**Nmt2, Glycylpeptide N-tetradecanoyltransferase, Rattus norvegicus**

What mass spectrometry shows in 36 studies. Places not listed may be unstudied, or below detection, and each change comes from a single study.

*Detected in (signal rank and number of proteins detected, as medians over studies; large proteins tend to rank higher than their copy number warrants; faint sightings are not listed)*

• Sertoli cells | no. 880 of 4400 (1 study)
• cortical neurons | no. 1100 of 3300 (2 studies, 1000 to 1100)
• INS-1E cells | no. 1500 of 6300 (2 studies, 1100 to 1800)
• heart primordium | no. 1700 of 7200 (1 study)
• INS-1 cells | no. 1400 of 5000 (1 study)
• ovary | no. 980 of 2400 (1 study)
• frontal cortex | no. 1600 of 5800 (2 studies, 1200 to 2000)
• testis | no. 1600 of 4400 (2 studies, 1300 to 1800)
• spermatids | no. 1700 of 4200 (1 study)
• hippocampus | no. 2000 of 5200 (6 studies, 1100 to 2300)
• brain | no. 2300 of 5700 (2 studies, 2200 to 2400)
• spermatocytes | no. 2000 of 4300 (1 study)
• cardiac fibroblasts | no. 1600 of 2800 (1 study)
• medial amygdala | no. 2200 of 4500 (1 study)
• medial prefrontal cortex | no. 2300 of 4500 (1 study)
• cultured neuronal cells | no. 2800 of 6300 (1 study)
• NR8383 cells | no. 2800 of 6000 (1 study)
• primitive heart tube | no. 3000 of 7100 (1 study)
• neocortex | no. 2100 of 3300 (1 study)
• cerebellum molecular layer | no. 2600 of 5100 (1 study)
• neurointermediate lobe of pituitary | no. 3200 of 7400 (2 studies, 2900 to 3500)
• cerebellar white matter | no. 2700 of 4900 (1 study)
• cardiomyocytes | no. 3000 of 5500 (1 study)
• spinal cord | no. 3400 of 6700 (2 studies, 2800 to 3900)
• heart | no. 4100 of 6700 (1 study)
• bone marrow mesenchymal stromal cells | no. 5000 of 7300 (1 study)

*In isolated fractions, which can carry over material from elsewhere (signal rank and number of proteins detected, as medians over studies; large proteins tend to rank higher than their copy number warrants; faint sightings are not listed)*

• INS-1E cells, membranes | no. 1400 of 9300 (1 study)
• frontal cortex, synaptosomes | no. 1400 of 6700 (1 study)
• INS-1E cells, cytoplasm | no. 1800 of 6800 (1 study)

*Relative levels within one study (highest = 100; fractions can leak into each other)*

• testis 100, kidney 15, lung 10
• fractions of INS-1E cells: membranes 100, whole 77, cytoplasm 75, nucleus 34

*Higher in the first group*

• angiotumoroid (tumor cells plus microvascular fragments) vs tumor cell spheroid, in angiotumoroids of primary rat breast tumor cells co-cultured with adipose-derived microvascular fragments in low-attachment culture vs spheroids of primary rat breast tumor cells grown in low-attachment culture: 1.7-fold (n=4)
• angiotumoroid (tumor cells plus microvascular fragments) vs microvascular fragment spheroid, in angiotumoroids of primary rat breast tumor cells co-cultured with adipose-derived microvascular fragments in low-attachment culture vs spheroids of rat adipose-derived microvascular fragments grown in low-attachment culture: 1.6-fold (n=4)

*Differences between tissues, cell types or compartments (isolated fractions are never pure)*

• cardiac fibroblasts vs cardiomyocytes, in Rattus norvegicus: 2.3-fold higher (n=3)
• nucleus vs total lysate, in Rattus norvegicus INS-1E cells: 2.4-fold lower (n=3)
• testis vs kidney, in Rattus norvegicus: 6.3-fold higher (n=4)

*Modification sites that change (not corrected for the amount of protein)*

• S68 phosphorylation (F1M110): aripiprazole vs untreated, in differentiated rat L6 myotubes: 1.8-fold higher (n=4)
• S70 phosphorylation (F1M110): aripiprazole vs untreated, in differentiated rat L6 myotubes: 1.8-fold higher (n=4)